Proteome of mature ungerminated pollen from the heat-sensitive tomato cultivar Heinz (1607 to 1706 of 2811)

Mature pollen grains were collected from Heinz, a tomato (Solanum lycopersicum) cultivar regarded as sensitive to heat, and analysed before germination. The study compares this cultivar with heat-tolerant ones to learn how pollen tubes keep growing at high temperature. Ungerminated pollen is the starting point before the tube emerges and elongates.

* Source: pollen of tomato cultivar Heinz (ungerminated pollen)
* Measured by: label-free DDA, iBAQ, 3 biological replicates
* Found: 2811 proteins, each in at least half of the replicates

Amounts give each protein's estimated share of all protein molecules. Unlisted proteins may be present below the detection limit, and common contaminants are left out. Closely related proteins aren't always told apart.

Solyc06g083690.3.1 Glutaredoxin-C5, chloroplastic (AHRD V3.3 *** A0A2G2WN59_CAPBA) (A0A2G2WN59) from Capsicum baccatum: 23 ppm, found in 2 of 3; Solyc12g088980.2.1 Transducin/WD40 repeat-like superfamily protein (AHRD V3.3 *** A0A2U1PM75_ARTAN) (CTI12_AA119150) from Artemisia annua: 23 ppm; Solyc01g108600.3.1 Presequence protease chloroplastic/mitochondrial-like (AHRD V3.3 *** A0A2K3NZI3_TRIPR) (L195_g004963) from Trifolium pratense: 23 ppm; Solyc06g007360.3.1 40S ribosomal protein S4 (AHRD V3.3 *** A0A2G2Z7Q0_CAPAN) (T459_15937) from Capsicum annuum: 23 ppm, found in 2 of 3; Solyc05g053560.4.1 Cellulose synthase (AHRD V3.3 *** A0A200PSS6_9MAGN) (BVC80_1653g83) from Macleaya cordata: 22 ppm, found in 2 of 3; Solyc10g006440.3.1 Ypt/Rab-GAP domain of gyp1p superfamily protein (AHRD V3.3 *** F4JIR5_ARATH) (At4g27100) from Arabidopsis thaliana: 22 ppm, found in 2 of 3; Solyc08g082970.5.1 Plant ubx domain-containing protein 10 (AHRD V3.11 *** tr (PUX10_2) from Nicotiana attenuata: 22 ppm, found in 2 of 3; Solyc12g033130.2.1 Glycolipid transfer domain-containing protein 1-like (AHRD V3.3 *** A0A2K3L8U6_TRIPR) (L195_g030888) from Trifolium pratense: 22 ppm, found in 2 of 3; Solyc09g090310.3.1 Glycolipid transfer protein domain-containing protein (AHRD V3.3 *** A0A2U1Q6U6_ARTAN) (CTI12_AA068440) from Artemisia annua: 22 ppm, found in 2 of 3; Solyc09g061230.3.1 Cytochrome b5 (AHRD V3.3 *** A0A2G3CCB6_CAPCH) (A0A2G3CCB6): 22 ppm, found in 2 of 3; Solyc04g025870.4.1 AP.1 (Solyc04g025870.4.1AP.1): 22 ppm, found in 2 of 3; Solyc03g082940.3.1 Importin subunit beta.1 (Solyc03g082940.3.1Importinsubunitbeta.1): 22 ppm; Solyc08g081410.3.1 Golgin candidate 6 (AHRD V3.3 *** A0A2G2XK18_CAPBA) (CQW23_00054) from Capsicum baccatum: 22 ppm; Solyc02g091410.3.1 Protease Do-like 7 (AHRD V3.3 *** A0A2G2XH23_CAPBA) (CQW23_05289) from Capsicum baccatum: 22 ppm; Solyc07g008610.3.1 (DB142) meloidogyne-induced giant cell protein (Solyc07g008610.3.1(DB142)meloidogyne-ind): 22 ppm, found in 2 of 3; Solyc01g008470.3.1 Translocation protein Sec62 (AHRD V3.3 *** A0A200QIN6_9MAGN) (BVC80_1173g8) from Macleaya cordata: 22 ppm, found in 2 of 3; Solyc11g011380.2.1 glutamine synthetase (Solyc11g011380.2.1glutaminesynthetase): 22 ppm; Solyc05g054980.3.1 Serine/threonine protein phosphatase 2A regulatory subunit B subunit alpha-like protein (AHRD V3.3 *** A0A2K3NUG4_TRIPR) (L195_g003153) from Trifolium pratense: 22 ppm, found in 2 of 3; Solyc01g097460.3.1 Ribose 5-phosphate isomerase A (AHRD V3.3 *** A0A1Y1IHK3_KLENI) (KFL_006220030) from Klebsormidium nitens: 22 ppm, found in 2 of 3; Solyc02g070520.3.1 alpha-1,2-Mannosidase (AHRD V3.3 *** A0A1U8FJR2_CAPAN) (A0A1U8FJR2) from Capsicum annuum: 22 ppm; Solyc04g054310.3.1 Alanine-glyoxylate aminotransferase 2 (AHRD V3.3 *** A0A2U1PRH4_ARTAN) (CTI12_AA121230) from Artemisia annua: 22 ppm, found in 2 of 3; Solyc07g007510.4.1 Triphosphate tunel metalloenzyme 3 (AHRD V3.3 *** A0A2G3BXY8_CAPCH) (A0A2G3BXY8): 22 ppm, found in 2 of 3; Solyc08g083070.3.1 Tetratricopeptide repeat (TPR)-like superfamily protein (AHRD V3.3 *** A0A2U1LVR8_ARTAN) (CTI12_AA447850) from Artemisia annua: 22 ppm; Solyc01g067590.3.1 Sucrose nonfermenting 4-like protein (AHRD V3.3 *** A0A2G2XRA5_CAPBA) (CQW23_02371) from Capsicum baccatum: 22 ppm; Solyc01g059930.3.1 Adenine nucleotide alpha hydrolases-like superfamily protein (AHRD V3.3 *** Q9M9P5_ARATH) (HRU1) from Arabidopsis thaliana: 22 ppm, found in 2 of 3; Solyc06g007490.4.1 GDSL esterase/lipase (AHRD V3.11 *** tr (T459_05211) from Capsicum annuum: 22 ppm, found in 2 of 3; Solyc01g079410.3.1 Calcium-dependent phosphotriesterase superfamily protein (AHRD V3.3 *** A0A2U1MTE8_ARTAN) (CTI12_AA340090) from Artemisia annua: 22 ppm, found in 2 of 3.
Solyc05g005220.1.1 Unknown protein (Solyc05g005220.1.1Unknownprotein): 22 ppm, found in 2 of 3; Solyc10g081130.2.1 Proteasome subunit alpha type (AHRD V3.3 *** K4D300_SOLLC) (K4D300): 22 ppm, found in 2 of 3; Solyc01g081470.5.1 2-methoxy-6-polyprenyl-1,4-benzoquinol methylase, mitochondrial (AHRD V3.11 *** tr (A0A2G2XRB6) from Capsicum baccatum: 22 ppm, found in 2 of 3; Solyc08g082440.3.1 UDP-glucose 4-epimerase (AHRD V3.3 *** Q6XZA0_SOLTU) (StUGE45) from Solanum lycopersicum: 22 ppm, found in 2 of 3; Solyc03g098010.3.1 phosphate starvation inducible gene TPSI1 (Solyc03g098010.3.1phosphatestarvationind): 22 ppm, found in 2 of 3; Solyc06g009400.3.1 PII-like protein (Solyc06g009400.3.1PII-likeprotein): 21 ppm, found in 2 of 3; Solyc10g047950.2.1 Inorganic pyrophosphatase (AHRD V3.3 *** A0A2G3BV07_CAPCH) (A0A2G3BV07): 21 ppm, found in 2 of 3; Solyc11g006770.3.1 AMMEC.1 (Solyc11g006770.3.1AMMEC.1): 21 ppm, found in 2 of 3; Solyc08g075810.3.1 AMP-dependent synthetase/ligase (AHRD V3.3 *** A0A200QNF3_9MAGN) (BVC80_8767g16) from Macleaya cordata: 21 ppm, found in 2 of 3; Solyc12g009190.2.1 pollen receptor-like kinase 3 (AHRD V3.3 *** A0A1S4C6B0_TOBAC) (LOC107815658) from Nicotiana tabacum: 21 ppm, found in 2 of 3; Solyc12g043020.2.1 Dihydroxy-acid dehydratase (AHRD V3.3 *** A0A2G3CHU1_CAPCH) (A0A2G3CHU1): 21 ppm, found in 2 of 3; Solyc11g069050.2.1 4-coumarate--CoA ligase-like 7 (AHRD V3.3 *** A0A1U8ELY2_CAPAN) (T459_28675) from Capsicum annuum: 21 ppm, found in 2 of 3; Solyc01g108460.1.1 Carboxypeptidase (AHRD V3.3 *** A0A2G2Y3S5_CAPAN) (T459_31700) from Capsicum annuum: 21 ppm; Solyc06g034020.3.1 Peptide methionine sulfoxide reductase MsrA (AHRD V3.3 *** A0A200QPG5_9MAGN) (BVC80_1579g9) from Macleaya cordata: 21 ppm; Solyc09g075850.3.1 Vacuole membrane protein KM.1 (Solyc09g075850.3.1Vacuolemembraneprotein): 21 ppm, found in 2 of 3; Solyc07g025170.3.1 Exocyst complex component SEC3A (AHRD V3.3 *** A0A2G3C6V7_CAPCH) (A0A2G3C6V7): 21 ppm; Solyc11g069860.3.1 Glutaredoxin (AHRD V3.3 *-* A0A200QZ41_9MAGN) (BVC80_1829g54) from Macleaya cordata: 21 ppm, found in 2 of 3; Solyc03g034430.1.1 Eukaryotic translation initiation factor 5 (AHRD V3.3 *** A0A2G2VCU5_CAPBA) (A0A2G2VCU5) from Capsicum baccatum: 21 ppm, found in 2 of 3; Solyc02g079170.3.1 External alternative NAD(P)H-ubiquinone oxidoreductase B1, mitochondrial (AHRD V3.3 *** A0A2G3A937_CAPAN) (A0A2G3A937) from Capsicum annuum: 21 ppm; Solyc01g112350.3.1 Brefeldin A-inhibited guanine nucleotide-exchange protein 4 (AHRD V3.3 *** A0A2G2XW39_CAPAN) (T459_34421) from Capsicum annuum: 21 ppm; Solyc08g080370.3.1 Acetylornithine aminotransferase, mitochondrial (AHRD V3.3 *** A0A2G3AE76_CAPAN) (A0A2G3AE76) from Capsicum annuum: 21 ppm; Solyc04g016260.3.1 Calcium-transporting ATPase (AHRD V3.3 *** A0A1U8GKV2_CAPAN) (T459_13691) from Capsicum annuum: 21 ppm; Solyc12g099770.2.1 Mitochondrial fission.1 (Solyc12g099770.2.1Mitochondrialfission.1): 21 ppm, found in 2 of 3; Solyc11g066290.2.1 Phosphatase DCR2 (AHRD V3.3 *** B6TXQ1_MAIZE) (LOC100284811) from Zea mays: 21 ppm, found in 2 of 3; Solyc06g071550.3.1 Anthranilate phosphoribosyltransferase (AHRD V3.3 *** A0A2U1N145_ARTAN) (CTI12_AA319400) from Artemisia annua: 21 ppm, found in 2 of 3; Solyc03g093680.4.1 Protein mago nashi-like protein (AHRD V3.3 *** A0A1U8FJA6_CAPAN) (T459_04208) from Capsicum annuum: 21 ppm, found in 2 of 3; Solyc10g081430.2.1 Exostosin-like (AHRD V3.3 *** A0A200QEG6_9MAGN) (BVC80_8041g2) from Macleaya cordata: 21 ppm, found in 2 of 3.
Solyc11g013170.2.1 Aminotransferase (AHRD V3.3 *** A0A200QIS8_9MAGN) (BVC80_917g46) from Macleaya cordata: 21 ppm, found in 2 of 3; Solyc08g029110.3.1 Protein MEM.1 (Solyc08g029110.3.1ProteinMEM.1): 21 ppm, found in 2 of 3; Solyc09g065540.3.1 biotin-binding protein (Solyc09g065540.3.1biotin-bindingprotein): 21 ppm; Solyc09g083380.5.1 Histone H1 (AHRD V3.11 *-* tr (A0A2G3CST5): 20 ppm, found in 2 of 3; Solyc01g107550.3.1 Methylthioribose kinase (AHRD V3.3 *** A0A1U8DWU8_CAPAN) (T459_32187) from Capsicum annuum: 20 ppm, found in 2 of 3; Solyc02g083390.4.1 2-oxoglutarate (2OG) and Fe(II)-dependent oxygenase superfamily protein (AHRD V3.3 *** F4JZ25_ARATH) (At5g66060) from Arabidopsis thaliana: 20 ppm, found in 2 of 3; Solyc06g083030.4.1 Carboxypeptidase (AHRD V3.11 *** tr (CQW23_15767) from Capsicum baccatum: 20 ppm, found in 2 of 3; Solyc11g069790.2.1 60 kDa chaperonin (AHRD V3.3 *** B2IXD2_NOSP7) (groEL) from Nostoc punctiforme: 20 ppm; Solyc02g091490.4.1 fructokinase 3 (Solyc02g091490.4.1fructokinase3): 20 ppm, found in 2 of 3; Solyc08g075300.4.1 Protein decapping 5 (AHRD V3.3 *-* A0A2G3B6L4_CAPCH) (A0A2G3B6L4): 20 ppm; Solyc05g055530.5.1 Serine/threonine protein phosphatase 2A regulatory subunit (AHRD V3.11 *** tr (T459_15566) from Capsicum annuum: 20 ppm, found in 2 of 3; Solyc03g079940.4.1 mitochondrial import inner membrane translocase subunit TIM22-like (AHRD V3.11 *** tr (LOC109007505) from Juglans regia: 20 ppm, found in 2 of 3; Solyc01g009180.4.1 5-methyltetrahydropteroyltriglutamate--homocysteine methyltransferase (AHRD V3.3 *** A0A2G3DF96_CAPCH) (A0A2G3DF96): 20 ppm, found in 2 of 3; Solyc01g112280.3.1 partialaminoacylase-1 (Solyc01g112280.3.1partialaminoacylase-1): 20 ppm; Solyc06g073840.3.1 Outer envelope protein .1 (Solyc06g073840.3.1Outerenvelopeprotein.1): 20 ppm, found in 2 of 3; Solyc07g014610.4.1 GPI ethanolamine phosphate transferase 3 (AHRD V3.3 *** A0A1J3JQN1_NOCCA) (MP_TR18831_c0_g1_i1_g.53714) from Noccaea caerulescens: 20 ppm; Solyc01g094050.1.1 WD-40 repeat family protein / beige-like protein (AHRD V3.3 *-* AT2G45540.6) (Solyc01g094050.1.1WD-40repeatfamilyprote): 20 ppm; Solyc12g015740.2.1 Transmembrane emp24 domain-containing protein p24beta2 (AHRD V3.3 *** A0A2G2ZY86_CAPAN) (T459_09034) from Capsicum annuum: 20 ppm, found in 2 of 3; Solyc12g008390.3.1 Golgin candidate.1 (Solyc12g008390.3.1Golgincandidate.1): 20 ppm; Solyc09g018750.3.1 CBS domain protein (AHRD V3.3 *** A0A2K3NEI1_TRIPR) (L195_g024737) from Trifolium pratense: 20 ppm, found in 2 of 3; Solyc12g010860.2.1 tft8 (Solyc12g010860.2.1tft8): 20 ppm, found in 2 of 3; Solyc01g010440.5.1 Glycine-rich protein (AHRD V3.11 *** tr (At1g27090) from Arabidopsis thaliana: 20 ppm; Solyc02g068690.3.1 Exostosin-like protein (AHRD V3.3 *** A0A2U1LYJ8_ARTAN) (CTI12_AA429860) from Artemisia annua: 20 ppm; Solyc06g062530.4.1 Serine/threonine-protein phosphatase 2A 55 kDa regulatory subunit B (AHRD V3.3 *** A0A2G3C8Z4_CAPCH) (A0A2G3C8Z4): 20 ppm; Solyc01g106360.3.1 Fatty acid amide hydrolase (AHRD V3.3 *** A0A2G3BV42_CAPCH) (A0A2G3BV42): 20 ppm; Solyc11g006350.1.1 aspatate carbamoyltransferase (Solyc11g006350.1.1aspatatecarbamoyltrans): 20 ppm, found in 2 of 3; Solyc10g080760.2.1 Nudix hydrolase 16, mitochondrial (AHRD V3.3 *** A0A1U8EIF2_CAPAN) (A0A1U8EIF2) from Capsicum annuum: 20 ppm, found in 2 of 3.
Solyc06g061150.3.1 AP-2 complex subunit mu (AHRD V3.3 *** A0A2G2WK11_CAPBA) (CQW23_14743) from Capsicum baccatum: 20 ppm; Solyc01g098920.4.1 Mitochondrial Rho GTPase (AHRD V3.3 *** A0A2G2XZV8_CAPAN) (T459_33123) from Capsicum annuum: 20 ppm; Solyc09g005920.5.1 Lung seven transmembrane receptor family protein (AHRD V3.11 *** tr (CTI12_AA193300) from Artemisia annua: 20 ppm, found in 2 of 3; Solyc01g095120.3.1 Proline iminopeptidase (AHRD V3.3 *** A0A1J3I0I9_NOCCA) (LE_TR11633_c0_g1_i1_g.38204) from Noccaea caerulescens: 20 ppm, found in 2 of 3; Solyc02g086520.3.1 Proline-rich receptor-like kinase, putative (DUF1421) (AHRD V3.3 *-* F4J3J5_ARATH) (F4J3J5) from Arabidopsis thaliana: 19 ppm; Solyc06g074840.3.1 Vacuolar sorting-associated protein 24-like (AHRD V3.3 *** A0A2K3P7F2_TRIPR) (L195_g007817) from Trifolium pratense: 19 ppm, found in 2 of 3; Solyc06g071510.3.1 GDSL esterase/lipase (AHRD V3.3 *** A0A1U8H499_CAPAN) (T459_17777) from Capsicum annuum: 19 ppm; Solyc09g015650.4.1 Non-green plastid inner envelope membrane protein (AHRD V3.3 *** B6T177_MAIZE) (B6T177) from Zea mays: 19 ppm, found in 2 of 3; Solyc10g074630.3.1 ADP-ribosylation factor-like protein (AHRD V3.3 *** L0L5I8_MEDSF) (L0L5I8) from Medicago sativa: 19 ppm, found in 2 of 3; Solyc03g098590.3.1 RING/U-box superfamily protein (AHRD V3.3 *** A0A1I9LQQ9_ARATH) (BTL08) from Arabidopsis thaliana: 19 ppm, found in 2 of 3; Solyc09g091610.3.1 Vesicle-associated membrane protein (AHRD V3.3 *** A0A1U8GH30_CAPAN) (T459_07519) from Capsicum annuum: 19 ppm, found in 2 of 3; Solyc05g056540.4.1 Alcohol dehydrogenase-like protein (AHRD V3.3 *** Q8LDF7_ARATH) (Q8LDF7) from Arabidopsis thaliana: 19 ppm; Solyc05g009030.5.1 3-isopropylmalate dehydrogenase (AHRD V3.11 *** tr (B5LAV1) from Capsicum annuum: 19 ppm, found in 2 of 3; Solyc04g014370.4.1 Very-long-chain (3R)-3-hydroxyacyl-CoA dehydratase (AHRD V3.3 *** A0A2G2V069_CAPBA) (CQW23_33997) from Capsicum baccatum: 19 ppm, found in 2 of 3; Solyc02g093310.3.1 PI-PLC X domain-containing protein (AHRD V3.3 *** A0A2G2XHF5_CAPBA) (CQW23_05375) from Capsicum baccatum: 19 ppm; Solyc09g065130.4.1 Mitochondrial Rho GTPase (AHRD V3.3 *** A0A2G3BLB2_CAPCH) (A0A2G3BLB2): 19 ppm, found in 2 of 3; Solyc11g006580.3.1 RNA pyrophosphohydrolase (AHRD V3.3 *** RPPH_RHOS5) (Solyc11g006580.3.1RNApyrophosphohydrolas): 19 ppm, found in 2 of 3; Solyc01g094010.3.1 Alpha/beta-hydrolases superfamily protein (AHRD V3.3 *** A0A2U1LX98_ARTAN) (CTI12_AA443370) from Artemisia annua: 19 ppm; Solyc05g055870.3.1 F-box domain, Phloem protein 2-like protein (AHRD V3.3 *** A0A2U1PQ05_ARTAN) (A0A2U1PQ05) from Artemisia annua: 19 ppm, found in 2 of 3.